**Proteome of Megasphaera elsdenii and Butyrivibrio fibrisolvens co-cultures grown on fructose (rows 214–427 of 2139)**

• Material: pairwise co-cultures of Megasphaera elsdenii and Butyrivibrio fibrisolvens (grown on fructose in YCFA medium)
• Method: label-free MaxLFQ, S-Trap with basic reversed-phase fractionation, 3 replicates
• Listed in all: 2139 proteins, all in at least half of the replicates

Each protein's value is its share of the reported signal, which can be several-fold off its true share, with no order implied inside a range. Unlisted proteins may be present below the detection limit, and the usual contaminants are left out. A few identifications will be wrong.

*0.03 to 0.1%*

| gene or accession | description | matched species |
| --- | --- | --- |
| AVO73564.1 | translation initiation factor IF-2 | Megasphaera elsdenii |
| AVO73684.1 | CBS domain-containing protein | Megasphaera elsdenii |
| AVO73685.1 | RidA family protein | Megasphaera elsdenii |
| AVO73687.1 | threonine ammonia-lyase | Megasphaera elsdenii |
| AVO73710.1 | nitroreductase family protein | Megasphaera elsdenii |
| AVO73725.1 | phosphoenolpyruvate synthase | Megasphaera elsdenii |
| AVO73737.1 | redox-regulated ATPase YchF | Megasphaera elsdenii |
| AVO73761.1 | beta-ketoacyl-[acyl-carrier-protein] synthase II | Megasphaera elsdenii |
| AVO73764.1 | 3-oxoacyl-[acyl-carrier-protein] reductase | Megasphaera elsdenii |
| AVO73765.1 | [acyl-carrier-protein] S-malonyltransferase | Megasphaera elsdenii |
| AVO73789.1 | argininosuccinate synthase | Megasphaera elsdenii |
| AVO73804.1 | hypothetical protein C6362_01915 | Megasphaera elsdenii |
| AVO73805.1 | NADH peroxidase | Megasphaera elsdenii |
| AVO73840.1 | RnfABCDGE type electron transport complex subunit G | Megasphaera elsdenii |
| AVO73842.1 | electron transport complex subunit RsxC | Megasphaera elsdenii |
| AVO73844.1 | CTP synthase | Megasphaera elsdenii |
| AVO73854.1 | universal stress protein | Megasphaera elsdenii |
| AVO73865.1 | basic amino acid ABC transporter substrate-binding protein | Megasphaera elsdenii |
| AVO73867.1 | basic amino acid ABC transporter substrate-binding protein | Megasphaera elsdenii |
| AVO73876.1 | cell division protein SepF | Megasphaera elsdenii |
| AVO73949.1 | ribose-phosphate pyrophosphokinase | Megasphaera elsdenii |
| AVO74049.1 | hypothetical protein C6362_03290 | Megasphaera elsdenii |
| AVO74078.1 | transcription termination/antitermination protein NusG | Megasphaera elsdenii |
| AVO74088.1 | 4-hydroxybutyrate CoA-transferase | Megasphaera elsdenii |
| AVO74089.1 | elongation factor G | Megasphaera elsdenii |
| AVO74101.1 | butyryl-CoA:acetate CoA-transferase | Megasphaera elsdenii |
| AVO74127.1 | crotonase | Megasphaera elsdenii |
| AVO74181.1 | phosphoenolpyruvate--protein phosphotransferase | Megasphaera elsdenii |
| AVO74197.1 | hypothetical protein C6362_04165 | Megasphaera elsdenii |
| AVO74201.1 | adenylosuccinate synthase | Megasphaera elsdenii |
| AVO74226.1 | beta-Ala-His dipeptidase | Megasphaera elsdenii |
| AVO74232.1 | 30S ribosomal protein S6 | Megasphaera elsdenii |
| AVO74233.1 | single-stranded DNA-binding protein | Megasphaera elsdenii |
| AVO74244.1 | glutaredoxin | Megasphaera elsdenii |
| AVO74248.1 | branched-chain amino acid aminotransferase | Megasphaera elsdenii |
| AVO74251.1 | hypothetical protein C6362_04445 | Megasphaera elsdenii |
| AVO74287.1 | pyruvate kinase | Megasphaera elsdenii |
| AVO74290.1 | hydroxylamine reductase | Megasphaera elsdenii |
| AVO74291.1 | peptidylprolyl isomerase | Megasphaera elsdenii |
| AVO74296.1 | NAD(P)/FAD-dependent oxidoreductase | Megasphaera elsdenii |
| AVO74297.1 | DUF1667 domain-containing protein | Megasphaera elsdenii |
| AVO74298.1 | cysteine synthase A | Megasphaera elsdenii |
| AVO74301.1 | (Fe-S)-binding protein | Megasphaera elsdenii |
| AVO74306.1 | ferredoxin family protein | Megasphaera elsdenii |
| AVO74412.1 | DNA-directed RNA polymerase subunit beta | Megasphaera elsdenii |
| AVO74413.1 | DNA-directed RNA polymerase subunit beta' | Megasphaera elsdenii |
| AVO74416.1 | 30S ribosomal protein S7 | Megasphaera elsdenii |
| AVO74432.1 | 50S ribosomal protein L14 | Megasphaera elsdenii |
| AVO74434.1 | 50S ribosomal protein L5 | Megasphaera elsdenii |
| AVO74439.1 | 30S ribosomal protein S5 | Megasphaera elsdenii |
| AVO74443.1 | adenylate kinase | Megasphaera elsdenii |
| AVO74448.1 | 30S ribosomal protein S13 | Megasphaera elsdenii |
| AVO74451.1 | 50S ribosomal protein L17 | Megasphaera elsdenii |
| AVO74489.1 | dihydroorotase | Megasphaera elsdenii |
| AVO74509.1 | 2,3-bisphosphoglycerate-independent phosphoglycerate mutase | Megasphaera elsdenii |
| AVO74511.1 | phosphoglycerate kinase | Megasphaera elsdenii |
| AVO74537.1 | dihydroxyacetone kinase subunit DhaK | Megasphaera elsdenii |
| AVO74566.1 | transketolase | Megasphaera elsdenii |
| AVO74646.1 | arginine repressor | Megasphaera elsdenii |
| AVO74678.1 | YebC/PmpR family DNA-binding transcriptional regulator | Megasphaera elsdenii |
| AVO74754.1 | thioesterase | Megasphaera elsdenii |
| AVO74804.1 | phenylalanine--tRNA ligase subunit beta | Megasphaera elsdenii |
| AVO74807.1 | ATP-dependent Clp protease ATP-binding subunit ClpX | Megasphaera elsdenii |
| AVO74883.1 | lactate permease | Megasphaera elsdenii |
| AVO74910.1 | ribose 5-phosphate isomerase B | Megasphaera elsdenii |
| AVO74911.1 | uracil phosphoribosyltransferase | Megasphaera elsdenii |
| AVO74961.1 | SufD family Fe-S cluster assembly protein | Megasphaera elsdenii |
| AVO74962.1 | SufS family cysteine desulfurase | Megasphaera elsdenii |
| AVO75000.1 | aspartate kinase | Megasphaera elsdenii |
| AVO75064.1 | polyribonucleotide nucleotidyltransferase | Megasphaera elsdenii |
| AVO75102.1 | electron transfer flavoprotein beta subunit/FixA family protein | Megasphaera elsdenii |
| AVO75116.1 | glucose-1-phosphate adenylyltransferase | Megasphaera elsdenii |
| AVO75182.1 | alpha-D-glucose phosphate-specific phosphoglucomutase | Megasphaera elsdenii |
| AVO75184.1 | PFL family protein | Megasphaera elsdenii |
| AVO75194.1 | ATP synthase F1 subunit gamma | Megasphaera elsdenii |
| AVO75196.1 | F0F1 ATP synthase subunit epsilon | Megasphaera elsdenii |
| AVO75227.1 | flavodoxin family protein | Megasphaera elsdenii |
| AVO75282.1 | 30S ribosomal protein S2 | Megasphaera elsdenii |
| AVO75284.1 | UMP kinase | Megasphaera elsdenii |
| AVO75292.1 | proline--tRNA ligase | Megasphaera elsdenii |
| AVO75322.1 | methionine adenosyltransferase | Megasphaera elsdenii |
| AVO75439.1 | phosphoribosylformylglycinamidine cyclo-ligase | Megasphaera elsdenii |
| AVO75469.1 | phosphoribosylaminoimidazolesuccinocarboxamide synthase | Megasphaera elsdenii |
| AVO75594.1 | aquaporin family protein | Megasphaera elsdenii |
| CCC72305.1 | ostA-like protein | Megasphaera elsdenii |
| SHH03825.1 | hypothetical protein SAMN02745229_00059 | Butyrivibrio fibrisolvens |
| SHH11616.1 | Nucleoside-diphosphate-sugar epimerase | Butyrivibrio fibrisolvens |
| SHH12371.1 | ABC-type glycerol-3-phosphate transport system, substrate-binding protein | Butyrivibrio fibrisolvens |
| SHH13721.1 | CxxC motif-containing protein | Butyrivibrio fibrisolvens |
| SHH40870.1 | recombination protein RecA | Butyrivibrio fibrisolvens |
| SHH41302.1 | hypothetical protein SAMN02745229_00379 | Butyrivibrio fibrisolvens |
| SHH41724.1 | Membrane protease subunit, stomatin/prohibitin family, contains C-terminal Zn-ribbon domain | Butyrivibrio fibrisolvens |
| SHH41921.1 | hypothetical protein SAMN02745229_00397 | Butyrivibrio fibrisolvens |
| SHH42247.1 | D-3-phosphoglycerate dehydrogenase | Butyrivibrio fibrisolvens |
| SHH42804.1 | hypothetical protein SAMN02745229_00422 | Butyrivibrio fibrisolvens |
| SHH43156.1 | Cobalamin synthesis protein cobW C-terminal domain-containing protein | Butyrivibrio fibrisolvens |
| SHH45713.1 | Multidrug efflux pump subunit AcrA (membrane-fusion protein) | Butyrivibrio fibrisolvens |
| SHH46515.1 | lactaldehyde reductase | Butyrivibrio fibrisolvens |
| SHH46662.1 | methylglyoxal synthase | Butyrivibrio fibrisolvens |
| SHH52696.1 | PTS system, fructose-specific IIC component | Butyrivibrio fibrisolvens |
| SHH54030.1 | cell division protein FtsZ | Butyrivibrio fibrisolvens |
| SHH55110.1 | PmbA protein | Butyrivibrio fibrisolvens |
| SHH55323.1 | raffinose/stachyose/melibiose transport system substrate-binding protein | Butyrivibrio fibrisolvens |
| SHH66505.1 | Ribose 5-phosphate isomerase RpiB | Butyrivibrio fibrisolvens |
| SHH66770.1 | multiple sugar transport system substrate-binding protein | Butyrivibrio fibrisolvens |
| SHH67574.1 | anti-sigma B factor antagonist | Butyrivibrio fibrisolvens |
| SHH69207.1 | Alcohol dehydrogenase, class IV | Butyrivibrio fibrisolvens |
| SHH85117.1 | putative aldouronate transport system substrate-binding protein | Butyrivibrio fibrisolvens |
| SHH85143.1 | beta-fructofuranosidase | Butyrivibrio fibrisolvens |
| SHH85703.1 | alpha-N-arabinofuranosidase | Butyrivibrio fibrisolvens |
| SHH85794.1 | beta-glucosidase | Butyrivibrio fibrisolvens |
| SHH87629.1 | TldD protein | Butyrivibrio fibrisolvens |
| SHH87880.1 | purine-nucleoside phosphorylase | Butyrivibrio fibrisolvens |
| SHH88205.1 | dUTP pyrophosphatase | Butyrivibrio fibrisolvens |
| SHH88801.1 | rod shape-determining protein MreB | Butyrivibrio fibrisolvens |
| SHH89006.1 | cell division inhibitor SepF | Butyrivibrio fibrisolvens |
| SHH89561.1 | Cytidylate kinase | Butyrivibrio fibrisolvens |
| SHH93979.1 | Protein of unknown function | Butyrivibrio fibrisolvens |
| SHH94261.1 | TIGR00255 family protein | Butyrivibrio fibrisolvens |
| SHH94531.1 | glycerate dehydrogenase | Butyrivibrio fibrisolvens |
| SHI04001.1 | UDP-glucuronate decarboxylase | Butyrivibrio fibrisolvens |
| SHI04668.1 | large subunit ribosomal protein L9 | Butyrivibrio fibrisolvens |
| SHI05006.1 | small subunit ribosomal protein S18 | Butyrivibrio fibrisolvens |
| SHI05043.1 | small subunit ribosomal protein S6 | Butyrivibrio fibrisolvens |
| SHI10862.1 | Inosine-uridine nucleoside N-ribohydrolase | Butyrivibrio fibrisolvens |
| SHI11530.1 | translation initiation factor IF-3 | Butyrivibrio fibrisolvens |
| SHI11750.1 | hypothetical protein SAMN02745229_01520 | Butyrivibrio fibrisolvens |
| SHI12658.1 | 6-phosphofructokinase 1 | Butyrivibrio fibrisolvens |
| SHI12701.1 | phosphoglucomutase | Butyrivibrio fibrisolvens |
| SHI13831.1 | Molecular chaperone IbpA, HSP20 family | Butyrivibrio fibrisolvens |
| SHI13865.1 | LL-diaminopimelate aminotransferase apoenzyme | Butyrivibrio fibrisolvens |
| SHI15130.1 | hypothetical protein SAMN02745229_01676 | Butyrivibrio fibrisolvens |
| SHI18329.1 | protein of unknown function | Butyrivibrio fibrisolvens |
| SHI18563.1 | multiple sugar transport system substrate-binding protein | Butyrivibrio fibrisolvens |
| SHI18868.1 | GAF domain-containing protein | Butyrivibrio fibrisolvens |
| SHI20070.1 | dipeptidase | Butyrivibrio fibrisolvens |
| SHI20371.1 | GDPmannose 4,6-dehydratase | Butyrivibrio fibrisolvens |
| SHI20392.1 | dTDP-4-dehydrorhamnose reductase | Butyrivibrio fibrisolvens |
| SHI20474.1 | rod shape-determining protein MreB | Butyrivibrio fibrisolvens |
| SHI22864.1 | branched-chain amino acid aminotransferase | Butyrivibrio fibrisolvens |
| SHI23076.1 | large subunit ribosomal protein L28 | Butyrivibrio fibrisolvens |
| SHI23123.1 | EDD domain protein, DegV family | Butyrivibrio fibrisolvens |
| SHI23211.1 | histidinol dehydrogenase | Butyrivibrio fibrisolvens |
| SHI24110.1 | glycyl-tRNA synthetase | Butyrivibrio fibrisolvens |
| SHI24395.1 | elongation factor G | Butyrivibrio fibrisolvens |
| SHI24493.1 | Aspartyl aminopeptidase | Butyrivibrio fibrisolvens |
| SHI25345.1 | cysteinyl-tRNA synthetase | Butyrivibrio fibrisolvens |
| SHI25612.1 | 2-dehydro-3-deoxygluconokinase | Butyrivibrio fibrisolvens |
| SHI25997.1 | Uncharacterized protein family (UPF0051) | Butyrivibrio fibrisolvens |
| SHI26006.1 | Fe-S cluster assembly ATP-binding protein | Butyrivibrio fibrisolvens |
| SHI26124.1 | DNA-binding response regulator, OmpR family, contains REC and winged-helix (wHTH) domain | Butyrivibrio fibrisolvens |
| SHI26899.1 | large subunit ribosomal protein L33 | Butyrivibrio fibrisolvens |
| SHI26957.1 | DNA-directed RNA polymerase subunit beta' | Butyrivibrio fibrisolvens |
| SHI27119.1 | Adenylate kinase | Butyrivibrio fibrisolvens |
| SHI27131.1 | translation initiation factor IF-1 | Butyrivibrio fibrisolvens |
| SHI27143.1 | small subunit ribosomal protein S11 | Butyrivibrio fibrisolvens |
| SHI28345.1 | glucose-1-phosphate thymidylyltransferase | Butyrivibrio fibrisolvens |
| SHI28422.1 | hypothetical protein SAMN02745229_02757 | Butyrivibrio fibrisolvens |
| SHI28500.1 | flagellar assembly factor FliW | Butyrivibrio fibrisolvens |
| SHI28613.1 | xylulokinase | Butyrivibrio fibrisolvens |
| SHI28617.1 | Phosphomannomutase | Butyrivibrio fibrisolvens |
| SHI29355.1 | Ribosomal 50S subunit-recycling heat shock protein, contains S4 domain | Butyrivibrio fibrisolvens |
| SHI29420.1 | hypoxanthine phosphoribosyltransferase | Butyrivibrio fibrisolvens |
| SHI29492.1 | raffinose/stachyose/melibiose transport system substrate-binding protein | Butyrivibrio fibrisolvens |
| SHI29915.1 | trigger factor | Butyrivibrio fibrisolvens |
| SHI29994.1 | GMP synthase (glutamine-hydrolysing) | Butyrivibrio fibrisolvens |
| SHI35976.1 | carbamate kinase | Butyrivibrio fibrisolvens |
| SHI36203.1 | methionine adenosyltransferase | Butyrivibrio fibrisolvens |
| SHI36567.1 | Regulator of protease activity HflC, stomatin/prohibitin superfamily | Butyrivibrio fibrisolvens |
| SHI40209.1 | SEC-C motif-containing protein | Butyrivibrio fibrisolvens |
| SHI40302.1 | protein CcmA, bactofilin family | Butyrivibrio fibrisolvens |
| SHI40354.1 | Trp operon repressor family | Butyrivibrio fibrisolvens |
| SHI40628.1 | GTP-binding protein | Butyrivibrio fibrisolvens |
| SHI43309.1 | zinc-ribbon domain-containing protein | Butyrivibrio fibrisolvens |
| SHI46329.1 | orotidine-5'-phosphate decarboxylase | Butyrivibrio fibrisolvens |
| SHI46371.1 | orotate phosphoribosyltransferase | Butyrivibrio fibrisolvens |
| SHI46531.1 | phosphoribosylformylglycinamidine cyclo-ligase | Butyrivibrio fibrisolvens |
| SHI46619.1 | phosphoribosylamine--glycine ligase | Butyrivibrio fibrisolvens |
| SHI46784.1 | hypothetical protein SAMN02745229_03136 | Butyrivibrio fibrisolvens |
| SHI48475.1 | leucyl-tRNA synthetase | Butyrivibrio fibrisolvens |
| SHI49208.1 | 3-hydroxyacyl-[acyl-carrier-protein] dehydratase | Butyrivibrio fibrisolvens |
| SHI49258.1 | 3-oxoacyl-[acyl-carrier-protein] synthase II | Butyrivibrio fibrisolvens |
| SHI49305.1 | 3-oxoacyl-[acyl-carrier-protein] reductase | Butyrivibrio fibrisolvens |
| SHI49353.1 | [acyl-carrier-protein] S-malonyltransferase | Butyrivibrio fibrisolvens |
| SHI49446.1 | 3-oxoacyl-[acyl-carrier-protein] synthase-3 | Butyrivibrio fibrisolvens |
| SHI51999.1 | glucokinase | Butyrivibrio fibrisolvens |
| SHI53182.1 | aspartyl-tRNA synthetase | Butyrivibrio fibrisolvens |
| SHI53666.1 | F-type H+-transporting ATPase subunit epsilon | Butyrivibrio fibrisolvens |
| SHI53803.1 | UDP-N-acetylglucosamine/UDP-N-acetylgalactosaminediphosphorylase | Butyrivibrio fibrisolvens |
| SHI53861.1 | UDP-glucose 4-epimerase | Butyrivibrio fibrisolvens |
| SHI56765.1 | seryl-tRNA synthetase | Butyrivibrio fibrisolvens |
| SHI58284.1 | uridylate kinase | Butyrivibrio fibrisolvens |
| SHI58847.1 | NusA antitermination factor | Butyrivibrio fibrisolvens |
| SHI59001.1 | translation initiation factor IF-2 | Butyrivibrio fibrisolvens |
| SHI59052.1 | ribosome-binding factor A | Butyrivibrio fibrisolvens |
| SHI59465.1 | Uncharacterized conserved protein YloU, alkaline shock protein (Asp23) family | Butyrivibrio fibrisolvens |
| SHI70019.1 | ABC transporter | Butyrivibrio fibrisolvens |
| SHI71951.1 | Listeria/Bacterioides repeat-containing protein, partial | Butyrivibrio fibrisolvens |
| SHI72801.1 | aspartyl aminopeptidase | Butyrivibrio fibrisolvens |
| SHI77667.1 | acetolactate synthase, small subunit | Butyrivibrio fibrisolvens |
| SHI77902.1 | F-type H+-transporting ATPase subunit beta | Butyrivibrio fibrisolvens |
| SHI83163.1 | hypothetical protein SAMN02745229_03710 | Butyrivibrio fibrisolvens |
| SHI85187.1 | threonine synthase | Butyrivibrio fibrisolvens |
| SHI85344.1 | Xaa-Pro aminopeptidase | Butyrivibrio fibrisolvens |
| SHI88704.1 | UDP-glucose 4-epimerase | Butyrivibrio fibrisolvens |
| SHI92496.1 | IMP dehydrogenase | Butyrivibrio fibrisolvens |
| SHI92596.1 | hypothetical protein SAMN02745229_03850 | Butyrivibrio fibrisolvens |
| SHI99591.1 | 5'-nucleotidase | Butyrivibrio fibrisolvens |
| SHJ03122.1 | purine-nucleoside phosphorylase | Butyrivibrio fibrisolvens |
| SHJ03314.1 | hypothetical protein SAMN02745229_04003 | Butyrivibrio fibrisolvens |
| SHJ03756.1 | dTDP-4-dehydrorhamnose 3,5-epimerase | Butyrivibrio fibrisolvens |
| SHJ05383.1 | SCP-2 sterol transfer family protein | Butyrivibrio fibrisolvens |
| SHJ07178.1 | Nitroreductase | Butyrivibrio fibrisolvens |
| SHJ08253.1 | acetyl-CoA C-acetyltransferase | Butyrivibrio fibrisolvens |